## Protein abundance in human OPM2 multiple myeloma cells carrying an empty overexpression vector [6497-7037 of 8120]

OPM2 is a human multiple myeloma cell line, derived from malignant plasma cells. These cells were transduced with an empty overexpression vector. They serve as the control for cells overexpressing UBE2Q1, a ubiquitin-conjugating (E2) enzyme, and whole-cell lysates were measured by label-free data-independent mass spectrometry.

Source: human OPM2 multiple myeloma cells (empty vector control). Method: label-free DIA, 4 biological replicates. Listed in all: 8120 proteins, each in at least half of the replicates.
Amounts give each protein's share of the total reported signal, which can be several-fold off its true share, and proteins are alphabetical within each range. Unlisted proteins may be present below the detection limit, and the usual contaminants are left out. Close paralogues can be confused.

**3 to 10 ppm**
symbol,description
ABCD1,ATP-binding cassette sub-family D member 1
ABCG2,Broad substrate specificity ATP-binding cassette transporter ABCG2
ABHD13,Protein ABHD13
ABHD15,Protein ABHD15
ABHD3,Phospholipase ABHD3
ABI2,Abl interactor 2
ABL1,Tyrosine-protein kinase ABL1
ABR,Active breakpoint cluster region-related protein
ACSM3,"Acyl-coenzyme A synthetase ACSM3, mitochondrial"
ADAM15,Disintegrin and metalloproteinase domain-containing protein 15
AGFG2,Arf-GAP domain and FG repeat-containing protein 2
AGGF1,Angiogenic factor with G patch and FHA domains 1
AGPAT3,1-acyl-sn-glycerol-3-phosphate acyltransferase gamma
ALCAM,CD166 antigen
ALKBH7,"Alpha-ketoglutarate-dependent dioxygenase alkB homolog 7, mitochondrial"
AMBRA1,Activating molecule in BECN1-regulated autophagy protein 1
ANAPC15,Anaphase-promoting complex subunit 15
ANKRD36,Ankyrin repeat domain-containing protein 36A
ANO10,Anoctamin-10
AP4M1,AP-4 complex subunit mu-1
AP4S1,AP-4 complex subunit sigma-1
AP5S1,AP-5 complex subunit sigma-1
APEX2,DNA-(apurinic or apyrimidinic site) endonuclease 2
APLP2,Amyloid beta precursor like protein 2
APOL1,Apolipoprotein L1
APOL3,Apolipoprotein L3
ARHGEF11,Rho guanine nucleotide exchange factor 11
ARID5A,AT-rich interactive domain-containing protein 5A
ARL15,ADP-ribosylation factor-like protein 15
ARL5A,ADP-ribosylation factor-like protein 5A
ASB3,Ankyrin repeat and SOCS box protein 3
ASTE1,Single-strand DNA endonuclease ASTE1
ASXL2,Putative Polycomb group protein ASXL2
ATAD5,ATPase family AAA domain-containing protein 5
ATF6B,Cyclic AMP-dependent transcription factor ATF-6 beta
ATG4C,Cysteine protease ATG4C
ATP13A2,Polyamine-transporting ATPase 13A2
ATP2B2,Plasma membrane calcium-transporting ATPase 2
ATP6V1G2,V-type proton ATPase subunit G 2
B3GLCT,"Beta-1,3-glucosyltransferase"
BAHCC1,BAH and coiled-coil domain-containing protein 1
BAIAP2L1,BAR/IMD domain-containing adapter protein 2-like 1
BBOX1,Gamma-butyrobetaine dioxygenase
BCDIN3D,RNA 5'-monophosphate methyltransferase
BCL11B,B-cell lymphoma/leukemia 11B
BICD1,Protein bicaudal D homolog 1
BOD1,Biorientation of chromosomes in cell division protein 1
BRIP1,Fanconi anemia group J protein
BTBD2,BTB/POZ domain-containing protein 2
BTK,Tyrosine-protein kinase BTK
C16orf87,UPF0547 protein C16orf87
C18orf32,UPF0729 protein C18orf32
C1GALT1,Glycoprotein-N-acetylgalactosamine 3-beta-galactosyltransferase 1
C1GALT1C1,C1GALT1-specific chaperone 1
C2CD2L,Phospholipid transfer protein C2CD2L
C3orf38,Uncharacterized protein C3orf38
C4B,Complement C4-B
C6orf120,UPF0669 protein C6orf120
C6orf47,Uncharacterized protein C6orf47
C9orf40,Uncharacterized protein C9orf40
CA8,Carbonic anhydrase-related protein
CABLES1,CDK5 and ABL1 enzyme substrate 1
CAMK1,Calcium/calmodulin-dependent protein kinase type 1
CAMK4,Calcium/calmodulin-dependent protein kinase type IV
CAMLG,Guided entry of tail-anchored proteins factor CAMLG
CARD19,Caspase recruitment domain-containing protein 19
CARMIL2,"Capping protein, Arp2/3 and myosin-I linker protein 2"
CC2D2B,Protein CC2D2B
CCDC59,Thyroid transcription factor 1-associated protein 26
CCDC85C,Coiled-coil domain-containing protein 85C
CCHCR1,Coiled-coil alpha-helical rod protein 1
CCNY,Cyclin-Y
CD109,CD109 antigen
CDC25B,M-phase inducer phosphatase 2
CDC25C,M-phase inducer phosphatase 3
CDH17,Cadherin-17
CDK19,Cyclin-dependent kinase 19
CDKN2A,Tumor suppressor ARF
CEMIP2,Cell surface hyaluronidase CEMIP2
CENPI,Centromere protein I
CEP152,Centrosomal protein of 152 kDa
CEP63,Centrosomal protein of 63 kDa
CFAP97,Cilia- and flagella-associated protein 97
CHDH,"Choline dehydrogenase, mitochondrial"
CHFR,E3 ubiquitin-protein ligase CHFR
CHPF,Chondroitin sulfate synthase 2
CHPF2,Chondroitin sulfate glucuronyltransferase
CHST12,Carbohydrate sulfotransferase 12
CLCN6,H(+)/Cl(-) exchange transporter 6
CLDND1,Claudin domain-containing protein 1
CLEC11A,C-type lectin domain family 11 member A
CLN3,Battenin
CNN3,Calponin-3
CNNM4,Metal transporter CNNM4
COA1,Cytochrome c oxidase assembly factor 1 homolog
COP1,E3 ubiquitin-protein ligase COP1
CPAP,Centrosomal P4.1-associated protein
CPB2,Carboxypeptidase B2
CRAMP1,Protein cramped-like
CRMP1,Dihydropyrimidinase-related protein 1
CROT,Peroxisomal carnitine O-octanoyltransferase
CSPP1,Centrosome and spindle pole-associated protein 1
CTC1,CST complex subunit CTC1
CTDSP1,Carboxy-terminal domain RNA polymerase II polypeptide A small phosphatase 1
CTSO,Cathepsin O
CTSZ,Cathepsin Z
CYRIA,CYFIP-related Rac1 interactor A
CYSTM1,Cysteine-rich and transmembrane domain-containing protein 1
DCAF15,DDB1- and CUL4-associated factor 15
DCAF4,DDB1- and CUL4-associated factor 4
DDX43,Probable ATP-dependent RNA helicase DDX43
DENND11,DENN domain-containing protein 11
DENND3,DENN domain-containing protein 3
DENND6A,Protein DENND6A
DGKI,Diacylglycerol kinase iota
DHDDS,Dehydrodolichyl diphosphate synthase complex subunit DHDDS
DHRS1,Dehydrogenase/reductase SDR family member 1
DHX40,Probable ATP-dependent RNA helicase DHX40
DMAC2L,"ATP synthase subunit s, mitochondrial"
DNAAF2,Protein kintoun
DNAJB14,DnaJ homolog subfamily B member 14
DNAJB9,DnaJ homolog subfamily B member 9
DNAJC16,DnaJ homolog subfamily C member 16
DONSON,Protein downstream neighbor of Son
DPH7,Diphthine methyltransferase
DVL3,Segment polarity protein dishevelled homolog DVL-3
DYNC2LI1,Cytoplasmic dynein 2 light intermediate chain 1
E2F8,Transcription factor E2F8
EHHADH,Peroxisomal bifunctional enzyme
ELAC1,Zinc phosphodiesterase ELAC protein 1
ELK1,ETS domain-containing protein Elk-1
ELL2,RNA polymerase II elongation factor ELL2
EMB,Embigin
EPB41L5,Band 4.1-like protein 5
ESCO2,N-acetyltransferase ESCO2
ETFRF1,Electron transfer flavoprotein regulatory factor 1
F10,Coagulation factor X
F13B,Coagulation factor XIII B chain
FAAP100,Fanconi anemia core complex-associated protein 100
FABP6,Gastrotropin
FAHD2B,"Oxaloacetate tautomerase FAHD2B, mitochondrial"
FAM177A1,Protein FAM177A1
FAM185A,Protein FAM185A
FAM25A/FAM25C/FAM25G,Protein FAM25A
FAM53C,Protein FAM53C
FAM83H,Protein FAM83H
FANCC,Fanconi anemia group C protein
FASTKD1,"FAST kinase domain-containing protein 1, mitochondrial"
FASTKD3,"FAST kinase domain-containing protein 3, mitochondrial"
FBRSL1,Fibrosin-1-like protein
FBXL15,F-box/LRR-repeat protein 15
FBXL20,F-box/LRR-repeat protein 20
FBXO21,F-box only protein 21
FBXO38,F-box only protein 38
FBXW11,F-box/WD repeat-containing protein 11
FBXW2,F-box/WD repeat-containing protein 2
FEM1B,Protein fem-1 homolog B
FERRY3,Ferry endosomal RAB5 effector complex subunit 3
FGR,Tyrosine-protein kinase Fgr
FHL1,Four and a half LIM domains protein 1
FIRRM,FIGNL1-interacting regulator of recombination and mitosis
FIZ1,Flt3-interacting zinc finger protein 1
FLVCR1,Choline/ethanolamine transporter FLVCR1
FOXP1,Forkhead box protein P1
FSD1,Fibronectin type III and SPRY domain-containing protein 1
FUNDC1,FUN14 domain-containing protein 1
GALNT10,Polypeptide N-acetylgalactosaminyltransferase 10
GATA4,Transcription factor GATA-4
GATAD1,GATA zinc finger domain-containing protein 1
GDAP1,Ganglioside-induced differentiation-associated protein 1
GDPGP1,GDP-D-glucose phosphorylase 1
GEN1,Flap endonuclease GEN homolog 1
GET1,Guided entry of tail-anchored proteins factor 1
GGNBP2,Gametogenetin-binding protein 2
GID4,Glucose-induced degradation protein 4 homolog
GLB1L2,Beta-galactosidase-1-like protein 2
GLCE,D-glucuronyl C5-epimerase
GNA12,Guanine nucleotide-binding protein subunit alpha-12
GNB4,Guanine nucleotide-binding protein subunit beta-4
GOLT1B,Vesicle transport protein GOT1B
GPBP1L1,Vasculin-like protein 1
GPSM3,G-protein-signaling modulator 3
GRB14,Growth factor receptor-bound protein 14
GSTA3,Glutathione S-transferase A3
GSTM3,Glutathione S-transferase Mu 3
GTPBP6,Putative GTP-binding protein 6
HAGHL,Hydroxyacylglutathione hydrolase-like protein
HCK,Tyrosine-protein kinase HCK
HDHD3,Haloacid dehalogenase-like hydrolase domain-containing protein 3
HECW1,E3 ubiquitin-protein ligase HECW1
HERPUD1,Homocysteine-responsive endoplasmic reticulum-resident ubiquitin-like domain member 1 protein
HID1,Protein HID1
HIGD2A,"HIG1 domain family member 2A, mitochondrial"
HIVEP1,Zinc finger protein 40
HK1,Hexokinase-1
HMGN4,High mobility group nucleosome-binding domain-containing protein 4
HMX2,Homeobox protein HMX2
HPS4,BLOC-3 complex member HPS4
HPS5,BLOC-2 complex member HPS5
HSCB,Iron-sulfur cluster co-chaperone protein HscB
HSH2D,Hematopoietic SH2 domain-containing protein
HTRA1,Serine protease HTRA1
IBTK,Inhibitor of Bruton tyrosine kinase
ICMT,Protein-S-isoprenylcysteine O-methyltransferase
IFIH1,Interferon-induced helicase C domain-containing protein 1
IFIT5,Interferon-induced protein with tetratricopeptide repeats 5
IFNAR2,Interferon alpha/beta receptor 2
IKZF5,Zinc finger protein Pegasus
ING1,Inhibitor of growth protein 1
INO80D,INO80 complex subunit D
INPP5B,"Type II inositol 1,4,5-trisphosphate 5-phosphatase"
IQGAP3,Ras GTPase-activating-like protein IQGAP3
IQSEC1,IQ motif and SEC7 domain-containing protein 1
ISG15,Ubiquitin-like protein ISG15
ITM2A,Integral membrane protein 2A
ITPKB,Inositol-trisphosphate 3-kinase B
ITPR1,"Inositol 1,4,5-trisphosphate-gated calcium channel ITPR1"
ITPRID2,Protein ITPRID2
JADE2,E3 ubiquitin-protein ligase Jade-2
JMJD4,2-oxoglutarate and iron-dependent oxygenase JMJD4
JUN,Transcription factor Jun
KAT2A,Histone acetyltransferase KAT2A
KCNA3,Potassium voltage-gated channel subfamily A member 3
KCTD15,BTB/POZ domain-containing protein KCTD15
KDM8,Bifunctional peptidase and arginyl-hydroxylase JMJD5
KIF18A,Kinesin-like protein KIF18A
KIF20B,Kinesin-like protein KIF20B
KIF3A,Kinesin-like protein KIF3A
KIFAP3,Kinesin-associated protein 3
KLF16,Krueppel-like factor 16
KLF3,Krueppel-like factor 3
KLHL26,Kelch-like protein 26
KLHL36,Kelch-like protein 36
KMT2E,Inactive histone-lysine N-methyltransferase 2E
KPTN,KICSTOR complex protein kaptin
KXD1,KxDL motif-containing protein 1
KYNU,Kynureninase
L3MBTL4,Lethal(3)malignant brain tumor-like protein 4
LCOR,Ligand dependent nuclear receptor corepressor
LIN52,Protein lin-52 homolog
LMTK2,Serine/threonine-protein kinase LMTK2
LRATD2,Protein LRATD2
LRP8,Low-density lipoprotein receptor-related protein 8
LSR,Lipolysis-stimulated lipoprotein receptor
LYSMD1,LysM and putative peptidoglycan-binding domain-containing protein 1
LZTR1,Leucine-zipper-like transcriptional regulator 1
MACIR,Macrophage immunometabolism regulator
MAFF,Transcription factor MafF
MAGEB1,Melanoma-associated antigen B1
MAGED1,Melanoma-associated antigen D1
MAP2K5,Dual specificity mitogen-activated protein kinase kinase 5
MAP3K11,Mitogen-activated protein kinase kinase kinase 11
MAP3K3,Mitogen-activated protein kinase kinase kinase 3
MAP4K2,Mitogen-activated protein kinase kinase kinase kinase 2
MAP4K4,Mitogen-activated protein kinase kinase kinase kinase 4
MARCHF5,E3 ubiquitin-protein ligase MARCHF5
MASP1,Mannan-binding lectin serine protease 1
MAT1A,S-adenosylmethionine synthase isoform type-1
MBD4,Methyl-CpG-binding domain protein 4
MBNL3,Muscleblind-like protein 3
MCUR1,Mitochondrial calcium uniporter regulator 1
MEIS3P2,Putative homeobox protein Meis3-like 2
MELK,Maternal embryonic leucine zipper kinase
METTL21A,Protein N-lysine methyltransferase METTL21A
METTL9,Protein-L-histidine N-pros-methyltransferase
MEX3A,RNA-binding protein MEX3A
MGRN1,E3 ubiquitin-protein ligase MGRN1
MICAL3,[F-actin]-monooxygenase MICAL3
MICU2,"Calcium uptake protein 2, mitochondrial"
MLKL,Mixed lineage kinase domain-like protein
MRPL51,Large ribosomal subunit protein mL51
MRPL52,Large ribosomal subunit protein mL52
MT-ND4,NADH-ubiquinone oxidoreductase chain 4
MT-ND5,NADH-ubiquinone oxidoreductase chain 5
MTF1,Metal regulatory transcription factor 1
MTMR9,Myotubularin-related protein 9
MTSS2,Protein MTSS 2
MUL1,Mitochondrial ubiquitin ligase activator of NFKB 1
MYB,Transcriptional activator Myb
MYH2,Myosin-2
MYOM2,Myomesin-2
N4BP2L2,NEDD4-binding protein 2-like 2
NAV1,Neuron navigator 1
NAV2,Neuron navigator 2
NBR1,Next to BRCA1 gene 1 protein
NCAM2,Neural cell adhesion molecule 2
NCS1,Neuronal calcium sensor 1
NDEL1,Nuclear distribution protein nudE-like 1
NDOR1,NADPH-dependent diflavin oxidoreductase 1
NDUFA1,NADH dehydrogenase [ubiquinone] 1 alpha subcomplex subunit 1
NDUFAF6,"NADH dehydrogenase (ubiquinone) complex I, assembly factor 6"
NEDD4,E3 ubiquitin-protein ligase NEDD4
NEDD9,Enhancer of filamentation 1
NEK3,Serine/threonine-protein kinase Nek3
NEURL4,Neuralized-like protein 4
NFAT5,Nuclear factor of activated T-cells 5
NFIB,Nuclear factor 1 B-type
NFKBIL1,NF-kappa-B inhibitor-like protein 1
NKIRAS1,NF-kappa-B inhibitor-interacting Ras-like protein 1
NMNAT3,Nicotinamide/nicotinic acid mononucleotide adenylyltransferase 3
NOCT,Nocturnin
NOSTRIN,Nostrin
NQO1,NAD(P)H dehydrogenase [quinone] 1
NR2C1,Nuclear receptor subfamily 2 group C member 1
NR2F1,COUP transcription factor 1
NRBP2,Nuclear receptor-binding protein 2
NRDE2,Nuclear exosome regulator NRDE2
NSD1,"Histone-lysine N-methyltransferase, H3 lysine-36 specific"
NUBPL,Iron-sulfur cluster transfer protein NUBPL
NUDT15,Nucleotide triphosphate diphosphatase NUDT15
NUDT22,Uridine diphosphate glucose pyrophosphatase NUDT22
ODF2,Outer dense fiber protein 2
OFD1,Centriole and centriolar satellite protein OFD1
OMA1,"Metalloendopeptidase OMA1, mitochondrial"
ORMDL3,ORM1-like protein 3
PACS2,Phosphofurin acidic cluster sorting protein 2
PACSIN1,Protein kinase C and casein kinase substrate in neurons protein 1
PACSIN3,Protein kinase C and casein kinase substrate in neurons protein 3
PANX1,Pannexin-1
PARP9,Protein mono-ADP-ribosyltransferase PARP9
PATZ1,"POZ-, AT hook-, and zinc finger-containing protein 1"
PCGF6,Polycomb group RING finger protein 6
PDCD7,Programmed cell death protein 7
PDE4DIP,Myomegalin
PDP2,"[Pyruvate dehydrogenase [acetyl-transferring]]-phosphatase 2, mitochondrial"
PDSS1,All trans-polyprenyl-diphosphate synthase PDSS1
PECR,Peroxisomal trans-2-enoyl-CoA reductase
PFKFB2,"6-phosphofructo-2-kinase/fructose-2,6-bisphosphatase 2"
PHLPP1,PH domain leucine-rich repeat-containing protein phosphatase 1
PIBF1,Progesterone-induced-blocking factor 1
PIGG,"GPI ethanolamine phosphate transferase 2, catalytic subunit"
PIK3CB,"Phosphatidylinositol 4,5-bisphosphate 3-kinase catalytic subunit beta isoform"
PIMREG,Protein PIMREG
PIP4P1,"Type 1 phosphatidylinositol 4,5-bisphosphate 4-phosphatase"
PIP4P2,"Type 2 phosphatidylinositol 4,5-bisphosphate 4-phosphatase"
PIP5K1B,Phosphatidylinositol 4-phosphate 5-kinase type-1 beta
PJA1,E3 ubiquitin-protein ligase Praja-1
PLEKHA3,Pleckstrin homology domain-containing family A member 3
PNMA5,Paraneoplastic antigen-like protein 5
POLI,DNA polymerase iota
POLK,DNA polymerase kappa
POM121,Nuclear envelope pore membrane protein POM 121
POSTN,Periostin
PPM1E,Protein phosphatase 1E
PPM1L,Protein phosphatase 1L
PPP2R3C,Serine/threonine-protein phosphatase 2A regulatory subunit B'' subunit gamma
PRAF2,PRA1 family protein 2
PRAME,Melanoma antigen preferentially expressed in tumors
PRDM2,PR domain zinc finger protein 2
PRKAR1B,cAMP-dependent protein kinase type I-beta regulatory subunit
PRKCQ,Protein kinase C theta type
PRNP,Major prion protein
PRR14,Proline-rich protein 14
PRR5,Proline-rich protein 5
PTEN,"Phosphatidylinositol 3,4,5-trisphosphate 3-phosphatase and dual-specificity protein phosphatase PTEN"
PTPN12,Tyrosine-protein phosphatase non-receptor type 12
PTPN3,Tyrosine-protein phosphatase non-receptor type 3
PUS10,tRNA pseudouridine synthase Pus10
PXDN,Peroxidasin homolog
R3HDM4,R3H domain-containing protein 4
RAB12,Ras-related protein Rab-12
RAB3A,Ras-related protein Rab-3A
RAP1GAP2,Rap1 GTPase-activating protein 2
RAPGEF2,Rap guanine nucleotide exchange factor 2
RASSF7,Ras association domain-containing protein 7
RBFA,"Putative ribosome-binding factor A, mitochondrial"
RBL2,Retinoblastoma-like protein 2
RESF1,Retroelement silencing factor 1
RETREG2,Reticulophagy regulator 2
RFFL,E3 ubiquitin-protein ligase rififylin
RFTN1,Raftlin
RFWD3,E3 ubiquitin-protein ligase RFWD3
RGL2,Ral guanine nucleotide dissociation stimulator-like 2
RINL,Ras and Rab interactor-like protein
RMND1,Required for meiotic nuclear division protein 1 homolog
RNF130,E3 ubiquitin-protein ligase RNF130
RNF149,E3 ubiquitin-protein ligase RNF149
RNF170,E3 ubiquitin-protein ligase RNF170
RNF187,E3 ubiquitin-protein ligase RNF187
RPL26L1,Ribosomal protein uL24-like
RRAGD,Ras-related GTP-binding protein D
RRAS2,Ras-related protein R-Ras2
RXYLT1,Ribitol-5-phosphate xylosyltransferase 1
SARM1,NAD(+) hydrolase SARM1
SCAPER,S phase cyclin A-associated protein in the endoplasmic reticulum
SCLT1,Sodium channel and clathrin linker 1
SDC2,Syndecan-2
SELENOK,Selenoprotein K
SEMA4B,Semaphorin-4B
SEMA4D,Semaphorin-4D
SENP7,Sentrin-specific protease 7
SENP8,Sentrin-specific protease 8
SEPTIN3,Neuronal-specific septin-3
SFMBT2,Scm-like with four MBT domains protein 2
SGSH,N-sulphoglucosamine sulphohydrolase
SH3TC1,SH3 domain and tetratricopeptide repeat-containing protein 1
SIPA1L1,Signal-induced proliferation-associated 1-like protein 1
SKA3,Spindle and kinetochore-associated protein 3
SKP2,S-phase kinase-associated protein 2
SLC20A1,Sodium-dependent phosphate transporter 1
SLC20A2,Sodium-dependent phosphate transporter 2
SLC25A17,Peroxisomal membrane protein PMP34
SLC25A32,Solute carrier family 25 member 32
SLC35B3,Adenosine 3'-phospho 5'-phosphosulfate transporter 2
SLC38A9,Neutral amino acid transporter 9
SLC39A8,Metal cation symporter ZIP8
SLC4A10,Sodium-driven chloride bicarbonate exchanger
SLC4A2,Anion exchange protein 2
SLC67A1,Solute carrier family 67 member A1
SLC9A1,Sodium/hydrogen exchanger 1
SMAD3,Mothers against decapentaplegic homolog 3
SMIM8,Small integral membrane protein 8
SNAPC2,snRNA-activating protein complex subunit 2
SNX16,Sorting nexin-16
SNX8,Sorting nexin-8
SORL1,Sortilin-related receptor
SP3,Transcription factor Sp3
SPATA20,Spermatogenesis-associated protein 20
SPTLC2,Serine palmitoyltransferase 2
SREBF1,Sterol regulatory element-binding protein 1
SS18L1,Calcium-responsive transactivator
SSH2,Protein phosphatase Slingshot homolog 2
ST3GAL2,"CMP-N-acetylneuraminate-beta-galactosamide-alpha-2,3-sialyltransferase 2"
ST3GAL4,"CMP-N-acetylneuraminate-beta-galactosamide-alpha-2,3-sialyltransferase 4"
ST6GAL1,"Beta-galactoside alpha-2,6-sialyltransferase 1"
ST6GALNAC4,"Alpha-N-acetyl-neuraminyl-2,3-beta-galactosyl-1,3-N-acetyl-galactosaminide alpha-2,6-sialyltransferase"
STARD3NL,STARD3 N-terminal-like protein
STARD9,StAR-related lipid transfer protein 9
STIM2,Stromal interaction molecule 2
STK17A,Serine/threonine-protein kinase 17A
STK33,Serine/threonine-protein kinase 33
STRADA,STE20-related kinase adapter protein alpha
STXBP5,Syntaxin-binding protein 5
SUPT20H,Transcription factor SPT20 homolog
SYNJ1,Synaptojanin-1
SYNM,Synemin
TAF13,Transcription initiation factor TFIID subunit 13
TBL1X,F-box-like/WD repeat-containing protein TBL1X
TCEANC2,Transcription elongation factor A N-terminal and central domain-containing protein 2
TCIRG1,V-type proton ATPase 116 kDa subunit a 3
TEAD1,Transcriptional enhancer factor TEF-1
TEC,Tyrosine-protein kinase Tec
TENM3,Teneurin-3
TENT5C,Terminal nucleotidyltransferase 5C
TEP1,Telomerase protein component 1
TERF1,Telomeric repeat-binding factor 1
TEX2,Testis-expressed protein 2
TFPT,TCF3 fusion partner
TGFBI,Transforming growth factor-beta-induced protein ig-h3
TMCC3,Transmembrane and coiled-coil domain protein 3
TMCO4,Transmembrane and coiled-coil domain-containing protein 4
TMEM131,Transmembrane protein 131
TMEM183A,Transmembrane protein 183A
TMEM186,Transmembrane protein 186
TMEM38B,Trimeric intracellular cation channel type B
TMEM41A,Transmembrane protein 41A
TMEM41B,Transmembrane protein 41B
TMEM65,Transmembrane protein 65
TMEM72,Transmembrane protein 72
TMEM9B,Transmembrane protein 9B
TNFRSF10A,Tumor necrosis factor receptor superfamily member 10A
TPD52L1,Tumor protein D53
TPK1,Thiamine pyrophosphokinase 1
TPRG1L,Tumor protein p63-regulated gene 1-like protein
TRAF7,E3 ubiquitin-protein ligase TRAF7
TRAJ6,T cell receptor alpha joining 6
TRERF1,Transcriptional-regulating factor 1
TRIM41,E3 ubiquitin-protein ligase TRIM41
TRIM58,E3 ubiquitin-protein ligase TRIM58
TRIM59,Tripartite motif-containing protein 59
TRMT10A,tRNA methyltransferase 10 homolog A
TRMT11,tRNA (guanine(10)-N(2))-methyltransferase TRMT11
TRMT2B,tRNA (uracil-5-)-methyltransferase homolog B
TRUB2,"Pseudouridylate synthase TRUB2, mitochondrial"
TSC22D2,TSC22 domain family protein 2
TSPAN31,Tetraspanin-31
TSPYL2,Testis-specific Y-encoded-like protein 2
TTC31,Tetratricopeptide repeat protein 31
TTC7A,Tetratricopeptide repeat protein 7A
TTL,Tubulin--tyrosine ligase
TUBGCP5,Gamma-tubulin complex component 5
TUFT1,Tuftelin
TWNK,Twinkle mtDNA helicase
UACA,Uveal autoantigen with coiled-coil domains and ankyrin repeats
UAP1L1,UDP-N-acetylhexosamine pyrophosphorylase-like protein 1
UBAC2,Ubiquitin-associated domain-containing protein 2
UBALD1,UBA-like domain-containing protein 1
UBE2F,NEDD8-conjugating enzyme UBE2F
UBE3B,Ubiquitin-protein ligase E3B
UBXN2B,UBX domain-containing protein 2B
UHMK1,Serine/threonine-protein kinase Kist
USB1,U6 snRNA phosphodiesterase 1
USP33,Ubiquitin carboxyl-terminal hydrolase 33
UVSSA,UV-stimulated scaffold protein A
VAMP4,Vesicle-associated membrane protein 4
VEZT,Vezatin
VPS13B,Intermembrane lipid transfer protein VPS13B
VRK2,Serine/threonine-protein kinase VRK2
WDCP,WD repeat and coiled-coil-containing protein
WDR45B,WD repeat domain phosphoinositide-interacting protein 3
WDSUB1,"WD repeat, SAM and U-box domain-containing protein 1"
WIPF2,WAS/WASL-interacting protein family member 2
WT1,Wilms tumor protein
WWC1,Protein KIBRA
WWOX,WW domain-containing oxidoreductase
WWP1,NEDD4-like E3 ubiquitin-protein ligase WWP1
XPA,DNA repair protein complementing XP-A cells
XRCC3,DNA repair protein XRCC3
YAP1,Transcriptional coactivator YAP1
YIPF6,Protein YIPF6
ZBED1,E3 SUMO-protein ligase ZBED1
ZBED4,Zinc finger BED domain-containing protein 4
ZBTB14,Zinc finger and BTB domain-containing protein 14
ZBTB2,Zinc finger and BTB domain-containing protein 2
ZBTB24,Zinc finger and BTB domain-containing protein 24
ZBTB40,Zinc finger and BTB domain-containing protein 40
ZC2HC1A,Zinc finger C2HC domain-containing protein 1A
ZC3H12C,Probable ribonuclease ZC3H12C
ZCCHC9,Zinc finger CCHC domain-containing protein 9
ZDHHC12,Palmitoyltransferase ZDHHC12
ZDHHC3,Palmitoyltransferase ZDHHC3
ZDHHC6,Palmitoyltransferase ZDHHC6
ZFAND3,AN1-type zinc finger protein 3
ZFP36,mRNA decay activator protein ZFP36
ZFP36L1,mRNA decay activator protein ZFP36L1
ZFYVE16,Zinc finger FYVE domain-containing protein 16
ZFYVE28,Lateral signaling target protein 2 homolog
ZHX2,Zinc fingers and homeoboxes protein 2
ZNF131,Zinc finger protein 131
ZNF184,Zinc finger protein 184
ZNF195,Zinc finger protein 195
ZNF280C,Zinc finger protein 280C
ZNF324,Zinc finger protein 324A
ZNF408,Zinc finger protein 408
ZNF512,Zinc finger protein 512
ZNF652,Zinc finger protein 652
ZNF740,Zinc finger protein 740
ZNF8,Zinc finger protein 8
ZNF800,Zinc finger protein 800
ZSWIM8,Zinc finger SWIM domain-containing protein 8
ZYG11B,Protein zyg-11 homolog B